Metabolites annotated in tomato (Solanum lycopersicum) fruit placenta by positive-mode LC-MS/MS

The placenta is the tissue inside the tomato fruit to which the seeds are attached. It was analysed by untargeted liquid chromatography–tandem mass spectrometry with positive electrospray. The samples pool fruit from endophyte-inoculated and control plants, and compounds were named by library matching of fragment spectra.

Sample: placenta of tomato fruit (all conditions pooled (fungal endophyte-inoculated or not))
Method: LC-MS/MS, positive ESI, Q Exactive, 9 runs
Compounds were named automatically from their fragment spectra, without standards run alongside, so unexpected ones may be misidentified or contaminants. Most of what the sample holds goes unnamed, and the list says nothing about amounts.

Phosphocholine: identified in 9 of 9 runs; Citric acid: identified in 7 of 9 runs; Feruloyltyramine: identified in 7 of 9 runs; gamma-Glutamylglutamic acid: identified in 7 of 9 runs; Guanine: identified in 7 of 9 runs; Pantothenic acid: identified in 7 of 9 runs; Asp-Phe: identified in 6 of 9 runs; Caffeoylputrescine: identified in 6 of 9 runs; Feruloylputrescine: identified in 6 of 9 runs; Uracil: identified in 6 of 9 runs; Val-Tyr: identified in 6 of 9 runs; gamma-Glutamylcysteine: identified in 5 of 9 runs; Glutamine: identified in 5 of 9 runs; Spermidine: identified in 5 of 9 runs; AMP: identified in 4 of 9 runs; N6-Threonylcarbamoyladenosine: identified in 4 of 9 runs.
Citrulline: identified in 3 of 9 runs; Lumichrome: identified in 3 of 9 runs; pyroGlu-Pro: identified in 3 of 9 runs; Trp-Gly: identified in 3 of 9 runs; Tyrosyl-proline: identified in 3 of 9 runs; Val-Trp: identified in 3 of 9 runs; 4-Guanidinobutanoic acid: identified in 2 of 9 runs; Aspartic acid: identified in 2 of 9 runs; Histidine: identified in 2 of 9 runs; N-Acetylglutamic acid: identified in 2 of 9 runs; N6-Succinyladenosine: identified in 2 of 9 runs; S-Methylmethionine: identified in 2 of 9 runs; Sinapic acid: identified in 2 of 9 runs; Syringic acid: identified in 2 of 9 runs; Tetrahydroharman-3-carboxylic acid: identified in 2 of 9 runs; Thr-Phe: identified in 2 of 9 runs.
Tryptophan: identified in 2 of 9 runs; Valylproline: identified in 2 of 9 runs.

Phosphocholine was annotated in every run. Glutathione-related compounds appear, including gamma-glutamylcysteine and gamma-glutamylglutamic acid. Phenolamides and a range of dipeptides are also present.